## Proteome of human colon organoids carrying wild-type FBXW7 [1-199 of 2192]

Human colon organoids with an unaltered FBXW7 gene were lysed in urea and digested, and the unenriched peptides were measured by label-free mass spectrometry. They serve as the reference for organoids engineered to carry cancer-associated FBXW7 mutations such as R505C. FBXW7 is the substrate-recognition subunit of an SCF E3 ubiquitin ligase that marks phosphorylated targets such as cyclin E, MYC, JUN and NOTCH for proteasomal degradation, and it is frequently mutated in colorectal cancer.

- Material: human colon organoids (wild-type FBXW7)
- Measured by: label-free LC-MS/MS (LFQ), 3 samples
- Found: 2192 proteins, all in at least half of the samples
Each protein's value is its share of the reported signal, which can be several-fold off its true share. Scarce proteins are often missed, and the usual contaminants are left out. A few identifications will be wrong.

Symbol	Accession	Amount (ppm)
ACTG1	P63261	38000
KRT8	P05787	36000
H2BC3/H2BC21/H2BC17/…	P33778	18000
KRT19	P08727	18000
GAPDH	P04406	18000
PKM	P14618	16000
H2AC6/H2AC25/H2AC4/…	Q93077	16000
CSE1L	P55060	14000
KRT18	P05783	14000
S100A6	P06703	11000
EEF1A1	P68104	11000
NPM1	P06748	11000
TPI1	P60174	11000
YWHAZ	P63104	10000
CALM1/CALM3/CALM2	P0DP23	8700
ENO1	P06733	8600
PTMA	P06454	7900
RPS27A	P62979	7900
GSTP1	P09211	7700
PPIA	P62937	7700
ANXA2/ANXA2P2	P07355	6500
LDHA	P00338	6400
HSP90AA1	P07900	6000
MYL6	G8JLA2	6000
PFN1	P07737	5900
TUBA1B	P68363	5900
ALDOA	P04075	5700
CFL1	P23528	5700
ACTN4	O43707	5600
YWHAE	P62258	5600
PGK1	P00558	5300
HSPA8	P11142	5200
TUBB4B	P68371	5000
TXN	P10599	4800
HSPA6/HSPA7	P17066	4700
HSPA1A/HSPA1B	P0DMV8	4700
HSP90AB1	P08238	4400
LGALS4	P56470	4200
HSPD1	P10809	4200
MYH9	P35579	4100
S100A11	P31949	4000
PFDN6	O15212	3800
YWHAB	P31946	3700
LMNA	P02545	3600
ADIRF	Q15847	3400
MIF	P14174	3300
LDHB	P07195	3200
RPLP2	P05387	3200
CLIC1	O00299	3200
HNRNPA2B1	P22626	3100
FABP1	P07148	3000
TAGLN2	P37802	2900
YWHAG	P61981	2800
S100P	P25815	2800
TKT	P29401	2600
NCL	P19338	2600
IDH1	O75874	2600
GLO1	Q04760	2600
PRDX1	Q06830	2600
HSPB1	P04792	2500
LAMA1	P25391	2500
TUBB	P07437	2400
LGALS3	P17931	2400
HNRNPA1/HNRNPA1L3	P09651	2400
HSPE1	P61604	2400
ANXA3	P12429	2400
MACF1	Q9UPN3	2300
B4DVJ0	B4DVJ0	2300
NDRG1	Q92597	2300
MYL12B/MYL12A	O14950	2300
CSTB	P04080	2300
YWHAQ	P27348	2200
SOD1	P00441	2200
KRT20	P35900	2100
DKFZp686J1372	Q5HYB6	2100
NID1	P14543	2000
MDH2	P40926	2000
GSTM3	P21266	2000
NQO1	P15559	2000
PYGB	P11216	2000
LAMB1	P07942	1900
CES2	O00748	1900
PEBP1	P30086	1800
EEF2	P13639	1800
KRT7	P08729	1800
CYCS	P99999	1800
CALR	P27797	1800
PCBP1	Q15365	1800
VIL1	P09327	1700
PHB2	Q99623	1700
PRDX2	P32119	1700
NME2	P22392	1700
SPTAN1	A0A0D9SGF6	1700
PGAM1	P18669	1600
ALDH1A1	P00352	1600
HNRNPC	P07910	1600
SERPINB5	P36952	1600
RPLP0/RPLP0P6	P05388	1600
EEF1D	P29692	1600
RPSA	P08865	1500
HNRNPD	Q14103	1500
PDIA3	P30101	1500
PLEC	Q15149	1500
S100A10	P60903	1500
SET/SETSIP	Q01105	1500
MYH14	Q7Z406	1500
MDH1	P40925	1500
HNRNPL	P14866	1400
RAN	P62826	1400
EIF5B	O60841	1400
DBI	P07108	1400
DPYSL2	Q16555	1400
EPPK1	P58107	1400
HMGB1/HMGB1P1	P09429	1400
TPM4	P67936	1400
HNRNPK	P61978	1300
COMT	P21964	1300
HNRNPH1	P31943	1300
AHNAK	Q09666	1300
HNRNPA3	P51991	1300
PRDX6	P30041	1300
AHCY	P23526	1300
EEF1G	P26641	1300
RPS12	P25398	1300
AGR2	O95994	1200
TAF15	Q92804	1200
MVP	Q14764	1200
ACTC1/ACTA2/ACTG2	P68032	1200
CTSB	P07858	1200
PTBP1	P26599	1200
IDH2	P48735	1200
HSP90B1	P14625	1200
XRCC5	P13010	1100
PTGES3	Q15185	1100
ATP5F1B	P06576	1100
NUTF2	P61970	1100
RPLP1	P05386	1100
RPL12	P30050	1100
ANXA1	P04083	1100
FLNB	O75369	1100
ALDOC	P09972	1100
PRDX5	P30044	1100
S100A13	Q99584	1100
SPTBN1	Q01082	1100
HSPA5	P11021	1100
HNRNPU	Q00839	1100
PARK7	Q99497	1100
FABP5	Q01469	1100
S100A4	P26447	1100
ATP5F1A	P25705	1100
P4HB	P07237	1100
RPS7	P62081	1100
TALDO1	P37837	1100
RACK1	P63244	1000
FASN	P49327	1000
FKBP1A	P62942	1000
CAP1	Q01518	1000
ACTN1	P12814	1000
DSTN	P60981	1000
PDIA6	Q15084	1000
EIF5A/EIF5AL1	P63241	990
EZR	P15311	980
HNRNPM	P52272	970
AKR1C3	P42330	970
VCP	P55072	960
ERH	P84090	960
PPA1	Q15181	960
PLS1	Q14651	930
XRCC6	P12956	920
SSB	P05455	910
HINT1	P49773	910
ASS1	P00966	900
CCT5	P48643	900
PHB1	P35232	880
RAB1B	Q9H0U4	870
CAPZB	P47756	850
SRI	P30626	850
ARF3/ARF1	P61204	840
PSMD11	O00231	840
HNRNPF	P52597	830
I1SRC5	I1SRC5	830
PDLIM1	O00151	820
MARCKS	P29966	810
CCT3	P49368	810
PSME1	Q06323	810
SFN	P31947	800
RPL32	P62910	800
RPS3	P23396	790
B7Z992	B7Z992	790
UBA1	P22314	790
HMGB2	P26583	790
UBE2N	P61088	790
TSN	Q15631	780
SRSF2	Q01130	780
SKP1	P63208	780
CAPZA2	P47755	780
SRSF3	P84103	780
CAPNS1	P04632	770
LMNB1	P20700	770

The simple-epithelium keratins KRT8, KRT18 and KRT19 sit near the top together with galectin-4, a marker of intestinal epithelium, so the material looks like colonic epithelial cells. Glycolytic enzymes (GAPDH, PKM, TPI1, ENO1, LDHA, ALDOA, PGK1) and heat shock chaperones are also highly ranked, as is typical of proliferating cultured epithelium.